## 2,3-bisphosphoglycerate-dependent phosphoglycerate mutase (gpmA), Escherichia coli [P62707]

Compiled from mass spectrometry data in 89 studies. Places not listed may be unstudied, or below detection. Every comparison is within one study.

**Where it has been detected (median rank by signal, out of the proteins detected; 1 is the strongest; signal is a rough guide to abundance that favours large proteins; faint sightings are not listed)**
* biofilm	#44 of 2100 (2 studies, 39 to 50)
* cultured cells (Escherichia coli with Piromyces finnis)	#64 of 1600 (1 study)
* cultured cells (Escherichia coli with Escherichia phage hildybeyeler)	#86 of 2400 (1 study)
* cultured cells	#80 of 1600 (72 studies, middle half 48 to 110)
* adhered cells	#70 of 1000 (1 study)
* cultured cells (Escherichia coli with Escherichia virus T7)	#140 of 2700 (1 study)
* cultured cells (Escherichia coli with Eggerthella lenta)	#130 of 1300 (1 study)
* SNU-C5 cells (Homo sapiens with Escherichia coli)	#1700 of 9100 (1 study)

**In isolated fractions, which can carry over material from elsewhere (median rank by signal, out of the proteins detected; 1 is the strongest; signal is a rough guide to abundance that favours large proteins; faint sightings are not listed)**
* culture medium (Escherichia phage lambda with Escherichia coli)	#10 of 1500 (1 study)
* cultured cells, soluble fraction	#39 of 2100 (1 study)
* cultured cells, OOPS interphase	#90 of 1100 (1 study)
* cultured cells, 20S particles	#110 of 1100 (1 study)
* cultured cells, insoluble fraction	#140 of 1500 (4 studies, 47 to 250)
* cultured cells, Tris-soluble fraction	#130 of 830 (1 study)
* cultured cells, inclusion bodies	#170 of 1100 (1 study)
* cultured cells, soluble high molecular weight fraction	#220 of 1800 (1 study)
* cultured cells, 30S ribosomal particles	#190 of 1000 (1 study)
* colony biofilm, outer membrane and extracellular matrix	#160 of 610 (1 study)
* cultured cells, cell surface	#210 of 700 (1 study)
* cultured cells, protein aggregates	#390 of 2400 (1 study)
* cultured cells, 40S particles	#280 of 1000 (1 study)

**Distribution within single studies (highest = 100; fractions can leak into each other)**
* fractions of cultured cells: membrane vesicles, gradient fraction 11 100, membrane vesicles 88, membrane vesicles, gradient fraction 10 85, membrane vesicles, gradient fraction 8 69, down to membrane vesicles, gradient fraction 3 34
* fractions of cultured cells: Tris-soluble fraction 100, Tris/Triton X-100-soluble fraction 5

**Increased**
* uropathogenic Escherichia coli CFT073 cells grown in MOPS glucose minimal medium; fur deletion vs wild type, anaerobic growth: 11× (n=3)
* uropathogenic Escherichia coli CFT073 cells grown in MOPS glucose minimal medium; fur ryhB double deletion vs wild type, anaerobic growth: 10× (n=3)
* uropathogenic Escherichia coli CFT073 cells grown in MOPS glucose minimal medium; fur ryhB double deletion vs wild type, aerobic growth: 2.9× (n=3)
* uropathogenic Escherichia coli CFT073 cells grown in MOPS glucose minimal medium; aerobic vs anaerobic growth, wild type: 2.4× (n=3); this study has 5 more such comparisons
* Escherichia coli BW25113 cells grown anaerobically in LB with nitrate; 2,2'-dipyridyl (iron chelation) vs no chelator, in tusA deletion: 9.2× (n=3)
* Escherichia coli BLR(DE3) cells grown in Luria Bertani broth; stationary phase (22 h) vs exponential phase (3 h): 3.1× (n=5)
* human SNU-C5 colorectal cancer cells; EPEC-1 infection (2 h) vs uninfected: 27× (n=2)
* human SNU-C5 colorectal cancer cells; EPEC-2 infection (2 h) vs uninfected: 24× (n=2)
* human SNU-C5 colorectal cancer cells; EPEC-1 TirAA infection (2 h) vs uninfected: 34× (n=2)

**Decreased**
* extraintestinal pathogenic Escherichia coli strain UTI89 grown in LB to mid-log phase; miaA deletion vs wild type: 2× (n=3)
* Escherichia coli K-12 MG1655 cells grown in Gutnick minimal medium and nitrogen-starved for 24 h; hfq deletion vs wild type: 1.5× (n=3)
* Escherichia coli ATCC 25922 grown to early stationary phase in Mueller-Hinton broth; nitroxoline-resistant mutant M10 vs wild type: 3× (n=4)
* Escherichia coli BW25113 cells grown anaerobically in LB with nitrate; tusA deletion vs wild type: 1.6× (n=3)
* Escherichia coli ATCC 25922 cells grown in LB to early stationary phase; corramycin (0.125x MIC) vs DMSO: 2.3× (n=4)
* engineered formatotrophic Escherichia coli K4 strains carrying the mevalonate pathway plasmid; evolved K4Me2 vs K4e parental strain, during mevalonate production: 1.6× (n=4)
* engineered formatotrophic Escherichia coli K4 strains; K4M* strain vs K4e parental strain: 1.5× (n=3)
* engineered formatotrophic Escherichia coli K4 strains; evolved K4Me2 vs K4e parental strain: 1.7× (n=3)
* engineered fermentation-deficient Escherichia coli CM15 strain expressing the rBOX fatty-alcohol pathway, grown on glucose in M9 medium; evolved clones after 18 rounds of adaptive evolution vs starting unevolved strain: 2× (n=3)

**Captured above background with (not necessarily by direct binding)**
* probe-labelled proteins enriched from live Escherichia coli K12 ΔpdxJ cells; PL5 probe enrichment vs DMSO: 3.4× (n=3)
* probe-labelled proteins enriched from live Escherichia coli K12 ΔpdxJ cells; PL7 probe enrichment vs DMSO: 3.8× (n=3)
* probe-labelled proteins enriched from live Escherichia coli K12 ΔpdxJ cells; PL8 probe enrichment vs DMSO: 3.9× (n=3)

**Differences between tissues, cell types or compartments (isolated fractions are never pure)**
* Escherichia coli K-12 MG1655 cells grown in LB to early stationary phase; Tris/Triton X-100-soluble fraction vs Tris-soluble fraction: 14× lower (n=3)
* Escherichia coli cultured cells; outer membrane vesicles vs parent whole bacteria: 570× lower (n=3)